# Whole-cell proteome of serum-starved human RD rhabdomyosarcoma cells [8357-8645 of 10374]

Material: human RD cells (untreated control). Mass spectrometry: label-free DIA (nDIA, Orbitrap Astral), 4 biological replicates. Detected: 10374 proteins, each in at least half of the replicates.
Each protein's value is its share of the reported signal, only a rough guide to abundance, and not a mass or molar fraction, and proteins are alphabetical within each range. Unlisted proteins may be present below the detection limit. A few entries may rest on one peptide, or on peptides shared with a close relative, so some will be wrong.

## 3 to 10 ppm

| Gene name | Name |
| --- | --- |
| ABCA2 | ATP-binding cassette sub-family A member 2 |
| ACHE | Acetylcholinesterase |
| ACVR2A | Activin receptor type-2A |
| ADAM19 | Disintegrin and metalloproteinase domain-containing protein 19 |
| ADAT1 | tRNA-specific adenosine deaminase 1 |
| ADGRA3 | Adhesion G protein-coupled receptor A3 |
| ADGRF2P | Putative adhesion G protein-coupled receptor F2P |
| ADIPOR2 | Adiponectin receptor protein 2 |
| ADSS1 | Adenylosuccinate synthetase isozyme 1 |
| AEBP1 | Adipocyte enhancer-binding protein 1 |
| AKIRIN1 | Akirin-1 |
| ALKBH1 | Nucleic acid dioxygenase ALKBH1 |
| ALPK2 | Alpha-protein kinase 2 |
| ANKIB1 | Ankyrin repeat and IBR domain-containing protein 1 |
| ARF1 | ADP-ribosylation factor 1 |
| ARHGAP45 | Rho GTPase-activating protein 45 |
| ARHGEF28 | Rho guanine nucleotide exchange factor 28 |
| ARL4A | ADP-ribosylation factor-like protein 4A |
| ARMC7 | Armadillo repeat-containing protein 7 |
| ATG4C | Cysteine protease ATG4C |
| B3GALNT1 | UDP-GalNAc:beta-1,3-N-acetylgalactosaminyltransferase 1 |
| B4GALNT3 | Beta-1,4-N-acetylgalactosaminyltransferase 3 |
| BAHD1 | Bromo adjacent homology domain-containing 1 protein |
| BBS4 | BBSome complex member BBS4 |
| BCL11A | BCL11 transcription factor A |
| BDNF | Neurotrophic factor BDNF precursor form |
| BICC1 | Protein bicaudal C homolog 1 |
| BLZF1 | Golgin-45 |
| BMI1 | Polycomb complex protein BMI-1 |
| BTBD10 | BTB/POZ domain-containing protein 10 |
| C1orf21 | Uncharacterized protein C1orf21 |
| C1orf43 | Protein C1orf43 |
| C2CD2L | Phospholipid transfer protein C2CD2L |
| CACHD1 | VWFA and cache domain-containing protein 1 |
| CAMKMT | Calmodulin-lysine N-methyltransferase |
| CBFA2T3 | Protein CBFA2T3 |
| CCDC120 | Coiled-coil domain-containing protein 120 |
| CCDC138 | Coiled-coil domain-containing protein 138 |
| CCDC61 | Centrosomal protein CCDC61 |
| CDC42EP5 | Cdc42 effector protein 5 |
| CDH7 | Cadherin-7 |
| CDK10 | Cyclin-dependent kinase 10 |
| CDPF1 | Cysteine-rich DPF motif domain-containing protein 1 |
| CEACAM1 | Cell adhesion molecule CEACAM1 |
| CEBPZOS | Protein CEBPZOS |
| CENPT | Centromere protein T |
| CEP104 | Centrosomal protein of 104 kDa |
| CEP89 | Centrosomal protein of 89 kDa |
| CES2 | Cocaine esterase |
| CFAP410 | Cilia- and flagella-associated protein 410 |
| CFLAR | CASP8 and FADD-like apoptosis regulator |
| CHIC2 | Cysteine-rich hydrophobic domain-containing protein 2 |
| CHRNG | Acetylcholine receptor subunit gamma |
| CHST10 | Carbohydrate sulfotransferase 10 |
| CHST12 | Carbohydrate sulfotransferase 12 |
| CHST15 | Carbohydrate sulfotransferase 15 |
| CIBAR1 | CBY1-interacting BAR domain-containing protein 1 |
| CLUAP1 | Clusterin-associated protein 1 |
| CMTM4 | CKLF-like MARVEL transmembrane domain-containing protein 4 |
| COL5A3 | Collagen alpha-3(V) chain |
| CPEB4 | Cytoplasmic polyadenylation element-binding protein 4 |
| CREB5 | Cyclic AMP-responsive element-binding protein 5 |
| CTSH | Pro-cathepsin H |
| DCAF4 | DDB1- and CUL4-associated factor 4 |
| DLX5 | Homeobox protein DLX-5 |
| DNAJC30 | DnaJ homolog subfamily C member 30, mitochondrial |
| DONSON | Protein downstream neighbor of Son |
| DPF1 | Zinc finger protein neuro-d4 |
| DRAM2 | DNA damage-regulated autophagy modulator protein 2 |
| EDN3 | Endothelin-3 |
| EDNRA | Endothelin-1 receptor |
| EEF1AKMT1 | EEF1A lysine methyltransferase 1 |
| EFCAB7 | EF-hand calcium-binding domain-containing protein 7 |
| ELK1 | ETS domain-containing protein Elk-1 |
| ENOX1 | Ecto-NOX disulfide-thiol exchanger 1 |
| ENPP4 | Bis(5'-adenosyl)-triphosphatase ENPP4 |
| EPC1 | Enhancer of polycomb homolog 1 |
| ERFE | Erythroferrone |
| FABP4 | Fatty acid-binding protein, adipocyte |
| FAM222B | Protein FAM222B |
| FAM234B | Protein FAM234B |
| FAM3A | Protein FAM3A |
| FAM76A | Protein FAM76A |
| FBXL3 | F-box/LRR-repeat protein 3 |
| FBXW8 | F-box/WD repeat-containing protein 8 |
| FEM1C | Protein fem-1 homolog C |
| FGGY | FGGY carbohydrate kinase domain-containing protein |
| FOSL1 | Fos-related antigen 1 |
| GAGE10 | G antigen 10 |
| GALNT14 | Polypeptide N-acetylgalactosaminyltransferase 14 |
| GANC | Neutral alpha-glucosidase C |
| GAS2L1 | GAS2-like protein 1 |
| GID4 | Glucose-induced degradation protein 4 homolog |
| GLRX2 | Glutaredoxin-2, mitochondrial |
| GPBP1 | Vasculin |
| GRAMD1B | Protein Aster-B |
| GUCY1A2 | Guanylate cyclase soluble subunit alpha-2 |
| HASPIN | Serine/threonine-protein kinase haspin |
| HIC1 | Hypermethylated in cancer 1 protein |
| ICE2 | Little elongation complex subunit 2 |
| IDUA | Alpha-L-iduronidase |
| IFT80 | Intraflagellar transport protein 80 homolog |
| IGF2 | Insulin-like growth factor 2 |
| IGFBP7 | Insulin-like growth factor-binding protein 7 |
| IGFBPL1 | Insulin-like growth factor-binding protein-like 1 |
| IRX3 | Iroquois-class homeodomain protein IRX-3 |
| ITGB8 | Integrin beta-8 |
| JAM2 | Junctional adhesion molecule B |
| JPH2 | Junctophilin-2 |
| KCTD20 | BTB/POZ domain-containing protein KCTD20 |
| KLF4 | Krueppel-like factor 4 |
| KLHL40 | Kelch-like protein 40 |
| KPNA7 | Importin subunit alpha-8 |
| LEPROT | Leptin receptor gene-related protein |
| LIFR | Leukemia inhibitory factor receptor |
| LIPE | Hormone-sensitive lipase |
| LIPT2 | Octanoyl-[acyl-carrier-protein]:protein N-octanoyltransferase LIPT2, mitochondrial |
| LMBRD2 | G-protein coupled receptor-associated protein LMBRD2 |
| LMOD1 | Leiomodin-1 |
| LNX2 | Ligand of Numb protein X 2 |
| LRIG2 | Leucine-rich repeats and immunoglobulin-like domains protein 2 |
| LRIG3 | Leucine-rich repeats and immunoglobulin-like domains protein 3 |
| LRRC58 | Leucine-rich repeat-containing protein 58 |
| LRRC8B | Volume-regulated anion channel subunit LRRC8B |
| LRRTM4 | Leucine-rich repeat transmembrane neuronal protein 4 |
| LTBP3 | Latent-transforming growth factor beta-binding protein 3 |
| LYSMD3 | LysM and putative peptidoglycan-binding domain-containing protein 3 |
| LYST | Lysosomal-trafficking regulator |
| MAGEA12 | Melanoma-associated antigen 12 |
| MAGEA3 | Melanoma-associated antigen 3 |
| MAGEA6 | Melanoma-associated antigen 6 |
| MARCHF7 | E3 ubiquitin-protein ligase MARCHF7 |
| MARK1 | Serine/threonine-protein kinase MARK1 |
| MAST3 | Microtubule-associated serine/threonine-protein kinase 3 |
| MCM9 | DNA helicase MCM9 |
| MEGF10 | Multiple epidermal growth factor-like domains protein 10 |
| METTL25 | Probable methyltransferase-like protein 25 |
| METTL2A | tRNA N(3)-cytidine methyltransferase METTL2A |
| MIF4GD | MIF4G domain-containing protein |
| MIGA2 | Mitoguardin 2 |
| MLX | Max-like protein X |
| MMP2 | 72 kDa type IV collagenase |
| MMP23B | Matrix metalloproteinase-23 |
| MPV17 | Mitochondrial inner membrane protein Mpv17 |
| MSX2 | Homeobox protein MSX-2 |
| MTRFR | Mitochondrial translation release factor in rescue |
| MUSK | Muscle, skeletal receptor tyrosine-protein kinase |
| MVB12B | Multivesicular body subunit 12B |
| MYC | Myc proto-oncogene protein |
| MYH7B | Myosin-7B |
| MYT1L | Myelin transcription factor 1-like protein |
| NDEL1 | Nuclear distribution protein nudE-like 1 |
| NDST2 | Bifunctional heparan sulfate N-deacetylase/N-sulfotransferase 2 |
| NEDD9 | Enhancer of filamentation 1 |
| NET1 | Neuroepithelial cell-transforming gene 1 protein |
| NFIL3 | Nuclear factor interleukin-3-regulated protein |
| NICOL1 | NELL2-interacting cell ontogeny regulator 1 |
| NOG | Noggin |
| NUDT6 | Nucleoside diphosphate-linked moiety X motif 6 |
| OCLN | Occludin |
| PAX2 | Paired box protein Pax-2 |
| PCDH18 | Protocadherin-18 |
| PDE7A | High affinity 3',5'-cyclic-AMP phosphodiesterase 7A |
| PGBD2 | PiggyBac transposable element-derived protein 2 |
| PHF12 | PHD finger protein 12 |
| PIGQ | Phosphatidylinositol N-acetylglucosaminyltransferase subunit Q |
| PIK3R3 | Phosphatidylinositol 3-kinase regulatory subunit gamma |
| PITPNM2 | Membrane-associated phosphatidylinositol transfer protein 2 |
| PLEKHH3 | Pleckstrin homology domain-containing family H member 3 |
| PLEKHJ1 | Pleckstrin homology domain-containing family J member 1 |
| PPP2R3C | Serine/threonine-protein phosphatase 2A regulatory subunit B'' subunit gamma |
| PRDM8 | PR domain zinc finger protein 8 |
| PRKX | cAMP-dependent protein kinase catalytic subunit PRKX |
| PRPF40B | Pre-mRNA-processing factor 40 homolog B |
| PRR5 | Proline-rich protein 5 |
| PRR5L | Proline-rich protein 5-like |
| PTPRM | Receptor-type tyrosine-protein phosphatase mu |
| PWWP2B | PWWP domain-containing protein 2B |
| RAPGEF5 | Rap guanine nucleotide exchange factor 5 |
| RASSF7 | Ras association domain-containing protein 7 |
| RBL1 | Retinoblastoma-like protein 1 |
| RBM18 | Probable RNA-binding protein 18 |
| RBM20 | RNA-binding protein 20 |
| RBM23 | Probable RNA-binding protein 23 |
| RBM41 | RNA-binding protein 41 |
| RGS12 | Regulator of G-protein signaling 12 |
| RGS17 | Regulator of G-protein signaling 17 |
| RGS19 | Regulator of G-protein signaling 19 |
| RHBDF1 | Inactive rhomboid protein 1 |
| RLIM | E3 ubiquitin-protein ligase RLIM |
| RNF10 | E3 ubiquitin-protein ligase RNF10 |
| RNF167 | E3 ubiquitin-protein ligase RNF167 |
| RNF216 | E3 ubiquitin-protein ligase RNF216 |
| RNF41 | E3 ubiquitin-protein ligase NRDP1 |
| RTEL1 | Regulator of telomere elongation helicase 1 |
| RTN4RL2 | Reticulon-4 receptor-like 2 |
| RUNDC1 | RUN domain-containing protein 1 |
| SALL2 | Sal-like protein 2 |
| SAT2 | Thialysine N-epsilon-acetyltransferase |
| SCX | Basic helix-loop-helix transcription factor scleraxis |
| SDCBP2 | Syntenin-2 |
| SFR1 | Swi5-dependent recombination DNA repair protein 1 homolog |
| SGK3 | Serine/threonine-protein kinase Sgk3 |
| SGO1 | Shugoshin 1 |
| SHROOM1 | Protein Shroom1 |
| SLC35A1 | CMP-sialic acid transporter |
| SLC35B4 | Nucleotide sugar transporter SLC35B4 |
| SLC39A1 | Zinc transporter ZIP1 |
| SLFN12 | Ribonuclease SLFN12 |
| SMPDL3B | Acid sphingomyelinase-like phosphodiesterase 3b |
| SNAPC3 | snRNA-activating protein complex subunit 3 |
| SNRPB | Small nuclear ribonucleoprotein-associated proteins B and B' |
| SPATA2 | Spermatogenesis-associated protein 2 |
| SPIDR | DNA repair-scaffolding protein |
| SPOP | Speckle-type POZ protein |
| SRF | Serum response factor |
| SS18L2 | SS18-like protein 2 |
| STAP2 | Signal-transducing adaptor protein 2 |
| STARD10 | START domain-containing protein 10 |
| STEAP1 | STEAP1 protein |
| STXBP5L | Syntaxin-binding protein 5-like |
| SYNGR3 | Synaptogyrin-3 |
| TAF1D | TATA box-binding protein-associated factor RNA polymerase I subunit D |
| TBX2 | T-box transcription factor TBX2 |
| TCF7L1 | Transcription factor 7-like 1 |
| TCHP | Trichoplein keratin filament-binding protein |
| TEX30 | Testis-expressed protein 30 |
| TFPT | TCF3 fusion partner |
| THBS4 | Thrombospondin-4 |
| TIGD1 | Tigger transposable element-derived protein 1 |
| TMCC1 | Transmembrane and coiled-coil domains protein 1 |
| TMCO4 | Transmembrane and coiled-coil domain-containing protein 4 |
| TMEM138 | Transmembrane protein 138 |
| TMEM186 | Transmembrane protein 186 |
| TMEM248 | Transmembrane protein 248 |
| TMEM260 | Protein O-mannosyl-transferase TMEM260 |
| TMEM39A | Transmembrane protein 39A |
| TMEM39B | Transmembrane protein 39B |
| TMEM47 | Transmembrane protein 47 |
| TMTC2 | Protein O-mannosyl-transferase TMTC2 |
| TNFAIP1 | BTB/POZ domain-containing adapter for CUL3-mediated RhoA degradation protein 2 |
| TNFRSF21 | Tumor necrosis factor receptor superfamily member 21 |
| TNNT1 | Troponin T, slow skeletal muscle |
| TPRN | Taperin |
| TRAF3 | TNF receptor-associated factor 3 |
| TRAF3IP2 | E3 ubiquitin ligase TRAF3IP2 |
| TRIM14 | Tripartite motif-containing protein 14 |
| TTC7A | Tetratricopeptide repeat protein 7A |
| TTC8 | Tetratricopeptide repeat protein 8 |
| TVP23B | Golgi apparatus membrane protein TVP23 homolog B |
| UBE3D | E3 ubiquitin-protein ligase E3D |
| UBOX5 | RING finger protein 37 |
| UNC13A | Protein unc-13 homolog A |
| UNC50 | Protein unc-50 homolog |
| VCPKMT | Protein N-lysine methyltransferase METTL21D |
| VMO1 | Vitelline membrane outer layer protein 1 homolog |
| WASHC2C | WASH complex subunit 2C |
| WDR25 | WD repeat-containing protein 25 |
| WNK2 | Serine/threonine-protein kinase WNK2 |
| XKR8 | XK-related protein 8 |
| YJU2B | Probable splicing factor YJU2B |
| YY1AP1 | YY1-associated protein 1 |
| ZC3H12C | Probable ribonuclease ZC3H12C |
| ZC3H12D | Probable ribonuclease ZC3H12D |
| ZC3H3 | Zinc finger CCCH domain-containing protein 3 |
| ZDHHC16 | Palmitoyltransferase ZDHHC16 |
| ZFP37 | Zinc finger protein 37 homolog |
| ZHX1-C8orf76 | Zinc fingers and homeoboxes protein 1, isoform 2 |
| ZHX2 | Zinc fingers and homeoboxes protein 2 |
| ZMYM6 | Zinc finger MYM-type protein 6 |
| ZNF131 | Zinc finger protein 131 |
| ZNF140 | Zinc finger protein 140 |
| ZNF160 | Zinc finger protein 160 |
| ZNF280B | Zinc finger protein 280B |
| ZNF385A | Zinc finger protein 385A |
| ZNF423 | Zinc finger protein 423 |
| ZNF440 | Zinc finger protein 440 |
| ZNF507 | Zinc finger protein 507 |
| ZNF511 | Zinc finger protein 511 |
| ZNF526 | Zinc finger protein 526 |
| ZNF566 | Zinc finger protein 566 |
| ZNF580 | Zinc finger protein 580 |
| ZNF608 | Zinc finger protein 608 |
| ZNF667 | Zinc finger protein 667 |
| ZNF70 | Zinc finger protein 70 |
| ZNF703 | Zinc finger protein 703 |
| ZNF783 | Zinc finger protein 783 |
| ZSCAN21 | Zinc finger and SCAN domain-containing protein 21 |
| ZSWIM1 | Zinc finger SWIM domain-containing protein 1 |